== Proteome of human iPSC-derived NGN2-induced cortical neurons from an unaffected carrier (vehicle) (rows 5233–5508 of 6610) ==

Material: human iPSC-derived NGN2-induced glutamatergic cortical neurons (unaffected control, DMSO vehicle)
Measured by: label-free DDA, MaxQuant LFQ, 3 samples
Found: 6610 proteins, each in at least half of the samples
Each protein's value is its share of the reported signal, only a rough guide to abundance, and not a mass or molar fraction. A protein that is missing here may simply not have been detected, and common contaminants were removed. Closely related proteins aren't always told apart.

rank	gene	share (ppm)	detected in
5233	KAT8	9	3/3
5234	PYGM	9	3/3
5235	SDC4	9	3/3
5236	TET1	9	3/3
5237	PTPRA	9	3/3
5238	MAEA	9	3/3
5239	TIMM29	9	3/3
5240	FARS2	9	3/3
5241	MMAA	9	3/3
5242	STIM2	9	3/3
5243	PAXBP1	9	3/3
5244	RNF14	9	3/3
5245	GTPBP3	9	3/3
5246	VPS13D	9	3/3
5247	FAIM2	9	3/3
5248	DNPH1	9	3/3
5249	SEPTIN10	9	3/3
5250	PYCR3	9	3/3
5251	MGAT2	9	3/3
5252	HAX1	8.9	3/3
5253	TRMT6	8.9	3/3
5254	ZNF318	8.9	3/3
5255	FAM110B	8.9	3/3
5256	LARP6	8.9	3/3
5257	SH3BP4	8.9	3/3
5258	C5orf22	8.9	3/3
5259	DNAJC2	8.9	3/3
5260	BMPER	8.9	3/3
5261	ANKRD13D	8.9	3/3
5262	GPR89A/GPR89B	8.9	3/3
5263	NT5C3B	8.9	3/3
5264	ZFAND1	8.9	3/3
5265	GRID1	8.9	3/3
5266	OGFOD1	8.9	3/3
5267	SLC43A2	8.9	3/3
5268	APAF1	8.9	3/3
5269	USE1	8.9	3/3
5270	GGA2	8.8	3/3
5271	ABHD17C	8.8	3/3
5272	SBF2	8.8	3/3
5273	PELI1	8.8	3/3
5274	RBM28	8.8	3/3
5275	FST	8.8	3/3
5276	ENC1	8.8	3/3
5277	RGS12	8.8	3/3
5278	RDH14	8.8	3/3
5279	SLMAP	8.8	3/3
5280	MTARC1	8.8	3/3
5281	ARR3	8.8	3/3
5282	KPNA5	8.8	3/3
5283	QNG1	8.8	3/3
5284	PLAT	8.8	2/3
5285	LPIN1	8.8	3/3
5286	TBC1D7	8.8	3/3
5287	INTS8	8.8	3/3
5288	NECTIN1	8.8	3/3
5289	MPHOSPH10	8.8	3/3
5290	VIRMA	8.7	3/3
5291	NDUFAF5	8.7	3/3
5292	COG5	8.7	3/3
5293	COQ8B	8.7	3/3
5294	BLTP3A	8.7	3/3
5295	LARP4	8.7	3/3
5296	UTP11	8.7	3/3
5297	PRKAG2	8.7	3/3
5298	FMN2	8.7	3/3
5299	UBP1	8.7	3/3
5300	PCP4	8.7	2/3
5301	SUSD5	8.7	3/3
5302	C19orf12	8.7	3/3
5303	CDK2AP1/CDK2AP2	8.7	3/3
5304	MBOAT2	8.7	3/3
5305	ACAP2	8.7	3/3
5306	MAGED4	8.7	3/3
5307	WDR70	8.7	3/3
5308	MSRA	8.7	3/3
5309	SPPL2A	8.7	3/3
5310	INTS1	8.7	3/3
5311	KCNAB2	8.7	3/3
5312	BAALC	8.7	3/3
5313	TECPR2	8.7	3/3
5314	PRR14L	8.7	3/3
5315	CCP110	8.6	3/3
5316	ZBTB8OS	8.6	3/3
5317	PGBD5	8.6	3/3
5318	DMAC2	8.6	3/3
5319	RBSN	8.6	3/3
5320	SLC39A9	8.6	3/3
5321	PRORP	8.6	3/3
5322	IL6ST	8.6	3/3
5323	OTULINL	8.6	3/3
5324	SNIP1	8.6	3/3
5325	TTC7B	8.6	3/3
5326	MYOF	8.6	2/3
5327	SFSWAP	8.6	3/3
5328	MTRF1	8.6	3/3
5329	UPRT	8.6	3/3
5330	UTP6	8.6	3/3
5331	ELOVL1	8.6	3/3
5332	BECN1	8.6	3/3
5333	UTP3	8.6	2/3
5334	GOLPH3L	8.6	3/3
5335	EMB	8.5	3/3
5336	CDKAL1	8.5	3/3
5337	LEMD3	8.5	3/3
5338	WNK3	8.5	3/3
5339	UBE2S	8.5	3/3
5340	MUL1	8.5	3/3
5341	BTBD8	8.5	3/3
5342	FUNDC1	8.5	3/3
5343	NXT1/NXT2	8.5	3/3
5344	ANAPC13	8.5	3/3
5345	NBN	8.5	3/3
5346	TTC39C	8.5	3/3
5347	FBXO21	8.5	3/3
5348	TSPYL4	8.5	3/3
5349	SORL1	8.5	3/3
5350	HSPA1L	8.5	3/3
5351	INTS14	8.5	3/3
5352	F2R	8.5	3/3
5353	COG7	8.5	3/3
5354	FAR1	8.5	3/3
5355	BCAS3	8.5	3/3
5356	POU2F1	8.5	3/3
5357	TXLNG	8.4	3/3
5358	NRDE2	8.4	3/3
5359	MKRN2	8.4	3/3
5360	ELFN1	8.4	3/3
5361	CCDC9	8.4	3/3
5362	RRP8	8.4	3/3
5363	CACNA1B	8.4	3/3
5364	CDC26	8.4	3/3
5365	GTPBP10	8.4	3/3
5366	ORMDL3	8.4	3/3
5367	CSNK1G1	8.4	3/3
5368	DNMT3B	8.4	2/3
5369	NTRK2	8.4	3/3
5370	UBAC2	8.4	3/3
5371	LRRC14	8.3	3/3
5372	EIF2AK3	8.3	3/3
5373	NEK1	8.3	3/3
5374	NOP9	8.3	3/3
5375	PCSK2	8.3	3/3
5376	PTPRR	8.3	3/3
5377	VPS13A	8.3	3/3
5378	TTI1	8.3	3/3
5379	PAXX	8.3	3/3
5380	XRCC4	8.3	3/3
5381	HSF1	8.3	3/3
5382	ORC3	8.3	3/3
5383	ZNF622	8.3	3/3
5384	CHODL	8.3	3/3
5385	ZNF629	8.3	3/3
5386	TEFM	8.3	3/3
5387	BOP1	8.3	3/3
5388	TSSC4	8.3	3/3
5389	PANK2	8.3	3/3
5390	FRA10AC1	8.3	3/3
5391	SAMD8	8.3	3/3
5392	HLCS	8.2	3/3
5393	MARS2	8.2	3/3
5394	UNK	8.2	3/3
5395	YTHDC2	8.2	3/3
5396	DCP1B	8.2	3/3
5397	STS	8.2	3/3
5398	MAGI3	8.2	3/3
5399	CHD7	8.2	3/3
5400	PBXIP1	8.2	2/3
5401	PDK2	8.2	3/3
5402	ANK1	8.2	3/3
5403	UTP14A	8.2	3/3
5404	MACO1	8.2	3/3
5405	CLN3	8.2	3/3
5406	ATM	8.1	3/3
5407	SNTA1	8.1	3/3
5408	MPHOSPH6	8.1	3/3
5409	GOLGA1	8.1	3/3
5410	P4HTM	8.1	3/3
5411	MAU2	8.1	3/3
5412	INTS5	8.1	3/3
5413	FOXK2	8.1	3/3
5414	DGCR2	8.1	3/3
5415	TRMT11	8.1	3/3
5416	MAD2L2	8.1	3/3
5417	WDR46	8.1	3/3
5418	SMAD3	8.1	3/3
5419	TDP1	8.1	3/3
5420	MAPK8IP1	8.1	3/3
5421	CAMK1	8.1	3/3
5422	LRIG2	8.1	3/3
5423	CNPY4	8.1	3/3
5424	RPAIN	8.1	3/3
5425	TANK	8.1	3/3
5426	COMTD1	8.1	3/3
5427	TFIP11	8.1	3/3
5428	RBPJ	8.1	3/3
5429	GDPD5	8.1	3/3
5430	TBC1D22A	8.1	3/3
5431	DDHD1	8.1	3/3
5432	RGS17	8.1	2/3
5433	OCC1	8.1	3/3
5434	RPAP1	8	3/3
5435	PTPMT1	8	3/3
5436	CTSZ	8	3/3
5437	CBLB	8	3/3
5438	LHFPL6	8	3/3
5439	PIR	8	3/3
5440	SYT13	8	3/3
5441	ZMYM4	8	3/3
5442	TST	8	3/3
5443	GPCPD1	8	3/3
5444	CDK17	8	3/3
5445	PRKAR1B	8	2/3
5446	TGFB3	8	3/3
5447	TAF7	8	3/3
5448	DENND4B	8	3/3
5449	AS3MT	8	3/3
5450	DHODH	8	3/3
5451	NRBP2	8	3/3
5452	BLTP3B	7.9	3/3
5453	TNFRSF21	7.9	2/3
5454	LAGE3	7.9	3/3
5455	CHCHD1	7.9	3/3
5456	RCC1L	7.9	3/3
5457	PCDHA6	7.9	3/3
5458	SLC35E1	7.9	3/3
5459	S100A6	7.9	3/3
5460	COPRS	7.9	3/3
5461	CTDP1	7.9	3/3
5462	MDGA2	7.9	2/3
5463	NIPBL	7.9	3/3
5464	CEPT1	7.9	3/3
5465	ZNF460	7.8	3/3
5466	ISY1	7.8	3/3
5467	DVL2	7.8	3/3
5468	PMS2	7.8	3/3
5469	CABLES2	7.8	3/3
5470	WDR20	7.8	3/3
5471	C3orf33	7.8	3/3
5472	PDLIM7	7.8	3/3
5473	ANAPC1	7.8	3/3
5474	WDR75	7.8	3/3
5475	CHRM2	7.8	3/3
5476	POLR3C	7.8	3/3
5477	CADPS2	7.8	3/3
5478	PHF14	7.8	3/3
5479	MLH1	7.8	3/3
5480	CTH	7.8	3/3
5481	DDX47	7.8	3/3
5482	ATF2	7.8	3/3
5483	SYF2	7.8	3/3
5484	MED6	7.7	2/3
5485	ADAM23	7.7	2/3
5486	RHOG	7.7	3/3
5487	CDC42SE2	7.7	2/3
5488	UXS1	7.7	3/3
5489	CDK13	7.7	3/3
5490	RIOK3	7.7	3/3
5491	RAB13	7.7	2/3
5492	C7orf25	7.7	3/3
5493	MRTFA	7.7	3/3
5494	ARID3A	7.7	3/3
5495	AEBP1	7.7	3/3
5496	CFAP410	7.7	3/3
5497	EP400	7.7	3/3
5498	ERO1B	7.7	3/3
5499	SARDH	7.7	2/3
5500	FBXL15	7.6	3/3
5501	CPNE8	7.6	3/3
5502	GTF2E2	7.6	3/3
5503	THOC1	7.6	3/3
5504	SH2B1	7.6	3/3
5505	CWC22	7.6	3/3
5506	RETREG2	7.6	3/3
5507	GALNT14	7.6	3/3
5508	GNB1L	7.6	3/3